== Marf1 (Meiosis regulator and mRNA stability factor 1) in Rattus norvegicus ==

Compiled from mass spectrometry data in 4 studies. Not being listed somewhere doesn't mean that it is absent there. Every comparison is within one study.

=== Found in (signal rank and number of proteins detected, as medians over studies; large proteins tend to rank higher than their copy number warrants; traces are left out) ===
- NR8383 cells: no. 3200 of 6000 (1 study)
- kidney: no. 3100 of 5400 (2 studies, 1500 to 4700)
- INS-1E cells: no. 4500 of 10000 (1 study)

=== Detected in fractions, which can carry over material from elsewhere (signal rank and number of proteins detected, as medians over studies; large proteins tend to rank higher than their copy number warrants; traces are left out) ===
- INS-1E cells, nucleus: no. 2300 of 9300 (1 study)

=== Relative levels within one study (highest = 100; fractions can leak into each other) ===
- fractions of INS-1E cells: nucleus 100, membranes 33, whole 31, cytoplasm 21

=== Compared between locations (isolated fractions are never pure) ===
- cytoplasm vs total lysate, in Rattus norvegicus INS-1E cells: 1.9-fold lower (n=3)
- nucleus vs total lysate, in Rattus norvegicus INS-1E cells: 3.1-fold higher (n=3)
- kidney vs lung, in Rattus norvegicus: quantified only in kidney (n=8, technical repeats)